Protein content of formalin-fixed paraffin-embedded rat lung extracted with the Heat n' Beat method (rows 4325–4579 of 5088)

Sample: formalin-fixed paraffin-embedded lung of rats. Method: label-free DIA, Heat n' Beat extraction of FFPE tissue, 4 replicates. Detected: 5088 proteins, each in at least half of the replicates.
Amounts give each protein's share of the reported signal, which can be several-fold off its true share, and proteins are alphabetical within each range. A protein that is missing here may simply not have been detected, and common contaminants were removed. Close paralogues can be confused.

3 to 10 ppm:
6430548M08Rikl [A0A8I5Y1M9]; Abcb8 [Q5RKI8]; Abhd4 [A0A8I6ADA8]; Abr [A0A8I6GI56]; Acbd6 [Q5RJK8]; Acsbg1 [A0A0G2K7J0]; Adam32 [D3ZEP8]; Adap2 [Q9JK15]; Adissp [A0A8I6AR33]; Adnp [Q9JKL8]; Afmid [M0RC77]; Agap3 [A0A0G2K2D4]; Akap1 [D4A9M6]; Akap10 [A0A8I5ZY40]; Alox5 [P12527]; Anapc1 [A0A8I6A3X6]; Ankle2 [A0A8I6ANV5]; Ap1s2 [B2GV08]; Ap3s2 [B0BNM6]; Arf2 [P84082]; Arhgap18 [F1LXP8]; Arhgap25 [A0A8I6A5M6]; Arhgef28 [P0C6P5]; Arl6ip1 [Q7TMZ5]; Armt1 [Q6AYT5]; Atg5 [Q3MQ06]; Atp1b3 [Q63377]; Atrx [A0A0G2JXZ3]; B4galt5 [A0A0G2K3K5].
Baz1a [F1M4U9]; Becn1 [Q91XJ1]; Bet1 [Q62896]; Bhmt [O09171]; Bsdc1 [D4A3M7]; Bub1 [D4A5D3]; Bysl [Q80WL2]; C1h11orf58 [A0A8I6AVK1]; Carnmt1 [A0A0H2UHK4]; Ccdc115 [B2GV96]; Ccdc9b [A0A0G2JXY0]; Ces1a [D4AA05]; Cetn2 [G3V9W0]; Cfap36 [Q4V8E4]; Cfap418 [Q6AY71]; Cib1 [Q9R010]; Cnot10 [Q5XIA4]; Cnst [A0A8I5ZKG8]; Commd1 [F7DLW7]; Crbn [Q56AP7]; Crot [P11466]; Cul4b [D3ZK73]; Cwc27 [Q5XIB2]; Ddx20 [F1MAM8]; Decr2 [Q9Z2M4]; Degs1 [Q5XIF5]; Dennd3 [D4A2H4]; Dhx38 [D4A321]; Dis3l2 [A0A0G2K6W6].
Dnajc5 [P60905]; Dnmt1 [Q9Z330]; Dock2 [A0A8I5ZRT6]; Dock8 [A0A8I6A829]; Dst [A0A8I6ABJ6]; Dxo [Q6MG77]; Dym [B4F766]; Dynlrb2 [D4A0A0]; Ebna1bp2 [A0A096MJ47]; Edc3 [F1M7Z1]; Efcab6 [A0A8I6GEK3]; Ehhadh [P07896]; Eif1b [F7F4Q4]; Emc10 [Q6AYH6]; Endog [Q3V5X8]; Entpd2 [O35795]; Eri3 [A0A1B0GWR1]; Evl [F1M8I7]; Flad1 [A0A8I6AD19]; Fmn1 [A0A8I6AHH7]; Fry [A0A096MIW7]; Fuom [A0A8I6A6D8]; Gab1 [C6JUQ2]; Gamt [P10868]; Gba2 [D4A6U0]; Ggt5 [Q9QWE9]; Gimap7 [Q5BK45]; Gnl2 [Q4KLJ3]; Gpkow [G3V8Z3].
Grk5 [Q62833]; Gstm6l [A0A0G2K6L4]; Hddc3 [D4A500]; Hycc2 [A0A8I5ZT89]; Iba57 [D4ADG2]; Ints11 [A0A8I6A6F2]; Ints13 [A0A8I5ZWB2]; Ints14 [Q66H58]; Ints3 [D3ZUT9]; Ints6 [A0A8I6AP01]; Ipo8 [A0A0G2K6J6]; Irf3 [F7EXX5]; Irgq [A0A8I5ZUT2]; Itm2c [Q5PQL7]; Kcmf1 [B2RZ97]; Kcnab2 [A0A8I6APC7]; Kifap3 [A0A0G2K0P1]; Kifbp [G3V614]; L2hgdh [A0A8I6A287]; Lad1 [G3V779]; Larp4 [A0A8I5ZLN6]; Lgals8 [Q62665]; Lonp2 [Q3MIB4]; Lrp1b [A0A8I6AQY2]; Lsm14b [A0A0G2JZY0]; Lsm5 [D3ZBJ0]; Lsr [Q9WU74]; Luc7l [A0A8I6A458]; Mdc1 [A0A8I6AKS9].
Med30 [A0A0G2JWW8]; Mepce [G3V656]; Mfn1 [Q8R4Z9]; Mindy2 [A0A8I5ZV90]; Mipep [A0A0G2K4T8]; Mmgt1 [B5DF51]; Mospd2 [A0A0G2K8D1]; Mrpl10 [P0C2C4]; Mrpl14 [A0A8I5Y1W9]; Mrpl16 [Q5M818]; Mrpl32 [D4AEG6]; Mrpl43 [D3ZXF8]; Mrps16 [A0A8I5ZXC8]; Mrps22 [Q0D2L2]; Mrps30 [A0A8I6AUY4]; Mrps35 [D4A9Z6]; Mrps7 [Q5I0K8]; Mtss2 [A0A8I5ZL76]; Myoz2 [A0A0G2KAQ5]; Naa25 [A0A0G2K9Q3]; Naa38 [G3V785]; Ncam1 [A0A8I6ACD2]; Ncf1 [F1M707]; Nectin3 [A0A8I5ZU75]; Nfatc2ip [Q6AYG7]; Nfkb2 [A0A8I6G6F3]; Nfyb [P63140]; Npl [A0A8I5ZK42]; Nufip2 [A0A8I5ZQZ1].
Nup188 [F1LRC6]; Osbpl9 [A0A8I5ZT38]; Oxnad1 [A0A0G2K466]; Pam16 [A0A8I5ZMD9]; Paox [A0A8I6AEP5]; Parg [G3V8M8]; Pbrm1 [A0A8I5ZMW9]; Pcif1 [A0A8I5Y7T8]; Pdpk1 [O55173]; Pdzd8 [D3ZXY2]; Pex5 [Q2M2R8]; Phax [Q63068]; Phka1 [A0A096MJF7]; Pigs [Q5XI31]; Pkp4 [A0A8I5ZTQ8]; Plekha6 [A0A8I6AKY1]; Plekha7 [A0A8I6GKY3]; Plin4 [M0R7S5]; Ppp1r10 [O55000]; Ppp1r1b [Q6J4I0]; Ppwd1 [A0A8I5ZSQ6]; Psme4 [A0A0G2K9R9]; Psmg1 [D4AAH6]; Psmg3 [D3ZIU2]; UPF0688 protein C1orf174 homolog (Q5M951); Uncharacterized protein C9orf40 homolog (Q66H24); Qsox1 [Q6IUU3]; Qsox2 [D3ZP13]; Rab28 [P51158].
Rab2b [Q3B7V5]; Rab3il1 [Q99NH3]; Rab3ip [Q62739]; Rad18 [A0A8I6GKR5]; Rbbp6 [G3V953]; Rbm27 [A0A8I5ZS16]; Rbm47 [Q66H68]; Rbm4b [Q64LC9]; Rfc2 [Q641W4]; Rfk [Q6AYA7]; Rhbdf1 [Q499S9]; Rif1 [A0A8I6AQP3]; Rmdn1 [Q4G069]; Rnf31 [A0A8I6A2Y9]; Rpa3 [D4A845]; Rps6ka5 [A0A8I6A7D1]; Rsf1 [D3ZGQ8]; Rtn2 [A0A8I6AVP6]; Rtn4ip1 [B2GUZ6]; Saal1 [A0A0G2JUP9]; Scrn1 [Q6AY84]; Sdf4 [Q91ZS3]; Slc25a10 [O89035]; Slc27a2 [P97524]; Slc44a1 [Q8VII6]; Slirp [D4A4W6]; Smarcd1 [A0A8I6AJE1]; Smc4 [A0A8I5ZMN6]; Spag6l [Q3MHU1].
Spag7 [D3ZCG4]; Spc24 [A0A8I5ZPT0]; Spryd4 [Q4FZT8]; Stbd1 [Q5FVN1]; Stk11 [D4AE59]; Stk17b [Q91XS8]; Strbp [D3ZDD7]; Sufu [A0A8I6A606]; Synrg [Q9JKC9]; Tacc2 [A0A0G2K598]; Tbpl1 [A0A8I6A122]; Tfip11 [Q5U2Y6]; Thoc5 [Q68FX7]; Thumpd3 [A0A8I6A2Z6]; Tmem106b [Q6AYA5]; Tmem115 [D3ZE59]; Tmem63a [A0A0G2JVY4]; Tmem65 [A0A8I6AVM0]; Top2a [A0A0G2JWP8]; Tox4 [A0A0G2K6D4]; Trappc6b [D3ZES2]; Trpv2 [Q9WUD2]; Ube2f [Q5U203]; Ube2g2 [A0A8I5Y9U8]; Ube2j1 [A0A096MKH4]; Ubr2 [A0A0G2K1U4]; Ubr5 [A0A8I6ARZ1]; Ufsp2 [Q5XIB4]; Upf2 [A0A0U1RRS6].
Uros [Q5XIF2]; Usp32 [A0A8I6A5X2]; Vil1 [B5DFA0]; Vps33b [Q63616]; Vps52 [O55166]; Wapl [D4ADT3]; Wdr35 [A6N6J5]; Wdr43 [G3V920]; Yme1l1 [Q925S8]; Yod1 [Q32Q05]; Ythdc1 [Q9QY02]; Ythdc2 [A0A8I5ZKH1]; Ythdf1 [F7F2Q6]; Yy1 [A0A8I6A7Q7]; Zc3h14 [Q7TMD5]; Zc3h18 [A0A8I5ZUH8]; Zc3h4 [A0A8I5ZTQ7]; Zc3hc1 [B2RYM6]; Zdhhc5 [Q2THW7]; Zfand2b [Q4KLG9]; Zmpste24 [D4A5K6]; Znf830 [Q3MHS2]; Zswim8 [A0A0G2K9R0].